# BT_0455 (Sialidase (Neuraminidase)) in Bacteroides thetaiotaomicron

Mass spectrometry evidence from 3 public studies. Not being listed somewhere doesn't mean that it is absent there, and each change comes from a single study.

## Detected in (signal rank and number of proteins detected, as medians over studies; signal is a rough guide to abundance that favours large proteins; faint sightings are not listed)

cultured cells	no. 1100 of 1800 (2 studies, 950 to 1300)

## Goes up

mucin vs glucose as sole carbon source — Bacteroides thetaiotaomicron VPI-5482 cultures in minimal medium — 1.9× (n=3)
rokA (glucokinase) deletion vs wild type — whole cells of Bacteroides thetaiotaomicron VPI-5482 — 4.4× (n=5)
rokA deletion in ppGpp0 background vs ppGpp0 alone — whole cells of Bacteroides thetaiotaomicron VPI-5482 — 3.8× (n=6)